**Arabidopsis thaliana PEX11C (Peroxisomal membrane protein 11C)**

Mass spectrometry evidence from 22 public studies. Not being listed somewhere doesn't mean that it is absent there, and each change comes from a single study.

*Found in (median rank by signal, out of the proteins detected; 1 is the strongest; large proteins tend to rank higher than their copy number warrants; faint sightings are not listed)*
* seed	#1100 of 7800 (1 study)
* seedling (Arabidopsis thaliana with Actinacidiphila bryophytorum)	#770 of 2400 (1 study)
* seedling (Arabidopsis thaliana with Actinacidiphila cocklensis)	#850 of 2400 (1 study)
* root	#2300 of 5700 (6 studies, 970 to 3100)
* leaf	#1600 of 2600 (1 study)
* whole plant	#2700 of 5600 (4 studies, 2100 to 4200)
* shoot	#2800 of 6000 (3 studies, 2500 to 2900)
* leaf epidermis (Arabidopsis thaliana with Fusarium graminearum)	#2400 of 3600 (1 study)
* leaf epidermis	#2400 of 3700 (1 study)
* seedling	#2600 of 3800 (5 studies, 830 to 3200)

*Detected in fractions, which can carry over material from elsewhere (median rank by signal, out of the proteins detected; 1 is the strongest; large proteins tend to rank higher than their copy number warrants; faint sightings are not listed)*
* root, plasma membrane	#1100 of 4800 (1 study)
* seed, polysomes	#1300 of 5300 (1 study)
* seed, monosomes	#1800 of 6300 (1 study)

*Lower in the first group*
* roots of 11-day-old Arabidopsis thaliana seedlings | 10 mM KNO3 vs 1 mM KNO3, in Col-0 wild type | 1.7× (n=4)
* roots of 14-day-old Arabidopsis thaliana seedlings grown on MS Gelzan plates | proUBQ10::sfGFP-MfnG (OMY-producing) vs wild type | 2× (n=3)
* Arabidopsis thaliana Col-0 plants | nitrogen starvation vs control with nitrogen | 1.7× (n=4)

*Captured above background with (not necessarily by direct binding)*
* streptavidin pull-downs from roots of Arabidopsis thaliana seedlings fed biotin | CASP1-TurboID vs cytosolic TurboID | quantified only in CASP1-TurboID (n=3)
* streptavidin pull-downs from roots of Arabidopsis thaliana seedlings fed biotin | CASP1-TurboID vs plasma membrane TurboID (SYP122) | quantified only in CASP1-TurboID (n=3)
* mRACE affinity purifications from seedlings of Arabidopsis thaliana | mRACE pull-down of MTF-labelled mitochondria vs wild-type negative control, seedlings | 2.4× (n=4)